# Mus musculus Popdc1 Popeye domain-containing protein 1

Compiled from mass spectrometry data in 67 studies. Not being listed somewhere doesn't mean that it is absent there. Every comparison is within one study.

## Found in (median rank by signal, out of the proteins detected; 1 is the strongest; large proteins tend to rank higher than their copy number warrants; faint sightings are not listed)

- heart left ventricle — no. 980 of 4200 (5 studies, 820 to 1800)
- cardiac outflow tract — no. 1400 of 6200 (1 study)
- heart — no. 1100 of 4100 (27 studies, middle half 920 to 1600)
- left ventricle — no. 1300 of 4700 (6 studies, 900 to 1800)
- right ventricle — no. 1500 of 4800 (4 studies, 970 to 1800)
- heart infarct border zone — no. 1300 of 2900 (1 study)
- cardiomyocytes — no. 1000 of 1800 (3 studies, 710 to 1100)
- gastrocnemius muscle — no. 1600 of 4100 (3 studies, 1500 to 2200)
- left atrium — no. 1900 of 5300 (2 studies, 1600 to 2300)
- right atrium — no. 2000 of 5500 (2 studies, 1500 to 2400)
- tibialis anterior muscle — no. 1600 of 3000 (1 study)
- aortic root — no. 1600 of 2400 (1 study)
- soleus muscle — no. 2500 of 5000 (3 studies, 2400 to 2900)
- skeletal muscle — no. 2200 of 3800 (7 studies, 1600 to 4500)
- diaphragm — no. 3000 of 6100 (1 study)
- muscle — no. 2300 of 3500 (1 study)
- C2C12 cells — no. 3800 of 7200 (1 study)
- thoracic aorta — no. 4100 of 7900 (1 study)
- stomach — no. 4700 of 7700 (1 study)
- colon — no. 5200 of 8800 (1 study)
- large intestine — no. 4900 of 7300 (1 study)
- MIN6 cells — no. 5500 of 8300 (1 study)

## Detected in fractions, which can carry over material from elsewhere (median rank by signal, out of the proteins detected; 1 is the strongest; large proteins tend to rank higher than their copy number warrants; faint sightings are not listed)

- heart, membranes — no. 600 of 4900 (1 study)
- heart, mitochondria — no. 820 of 3000 (1 study)

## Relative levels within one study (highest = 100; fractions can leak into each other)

- skeletal muscle 100, heart 70, large intestine 27, stomach 24

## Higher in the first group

- C2C12 mouse myoblast cells | Zbed6 knockout vs wild type | 1.8x

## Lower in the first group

- C2C12 mouse myoblast cell lysates | Igf2 GGCT motif deletion vs wild type | 1.7x
- gastrocnemius muscle of adult male mice | COX10 knockout vs wild type | 2.4x (n=3)
- heart tissue of mice | heterozygous Chchd10 mutant knock-in vs wild type | 2x (n=4)
- heart of young mice | cardiac-specific Cox10 knockout vs wild type | 1.5x (n=5)
- right ventricle of mice | Pkp2 conditional knockout vs control | 1.4x (n=5)
- right ventricle of male C57BL/6J mice | old (20 months) vs young (3 months) | 2.9x (n=5)

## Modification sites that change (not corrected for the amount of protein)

- S323 phosphorylation (Q9ES83): embryonic hearts of E13.5 mice | Dp1Tyb (three Dyrk1a copies) vs Dp1Tyb with Dyrk1a reduced to two copies | 1.9x lower (n=5)